== Lsm7, U6 snRNA-associated Sm-like protein LSm7 in Rattus norvegicus [A0A8I5ZMR4] ==

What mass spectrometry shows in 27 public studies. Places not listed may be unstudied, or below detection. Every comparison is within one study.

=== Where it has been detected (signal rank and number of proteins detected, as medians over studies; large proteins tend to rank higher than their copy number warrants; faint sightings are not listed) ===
atrial cardiomyocytes: #1000 of 4400 (1 study)
submandibular gland: #1200 of 4700 (1 study)
PC12 cells: #1100 of 3700 (2 studies, 310 to 1900)
testis: #1300 of 4400 (2 studies, 1200 to 1400)
NR8383 cells: #1900 of 6000 (1 study)
kidney: #2100 of 7300 (3 studies, 1100 to 2500)
ovary: #1300 of 2400 (1 study)
hippocampus: #2500 of 8000 (3 studies, 2000 to 3700)
skeletal muscle: #1700 of 3400 (1 study)
cardiomyocytes: #2000 of 4700 (2 studies, 1100 to 3000)
frontal cortex: #2300 of 4800 (1 study)
INS-1E cells: #3300 of 10000 (1 study)
heart: #2700 of 6400 (3 studies, 2500 to 4300)
astrocytes: #2100 of 3700 (1 study)
trigeminal ganglion: #2500 of 4800 (1 study)
RCS cells: #2200 of 3400 (1 study)
lung: #3400 of 7600 (2 studies, 1900 to 4900)
liver: #3000 of 5900 (2 studies, 3000 to 3100)
INS-1 cells: #3400 of 5000 (1 study)
neurointermediate lobe of pituitary: #4500 of 7000 (1 study)

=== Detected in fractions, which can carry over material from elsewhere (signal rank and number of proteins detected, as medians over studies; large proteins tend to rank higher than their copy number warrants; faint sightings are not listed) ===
INS-1E cells, nucleus: #2100 of 9300 (1 study)

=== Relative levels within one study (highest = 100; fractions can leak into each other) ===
fractions of INS-1E cells: nucleus 100, cytoplasm 64, whole 51, membranes 12

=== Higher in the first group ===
pork protein diet vs casein diet — liver of male Sprague-Dawley rats — 1.7× (n=10)

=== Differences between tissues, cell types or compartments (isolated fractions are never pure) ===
membrane fraction vs total lysate — Rattus norvegicus INS-1E cells — 4.8× lower (n=3)
nucleus vs total lysate — Rattus norvegicus INS-1E cells — 1.9× higher (n=3)
testis vs kidney — Rattus norvegicus — 1.7× higher (n=4)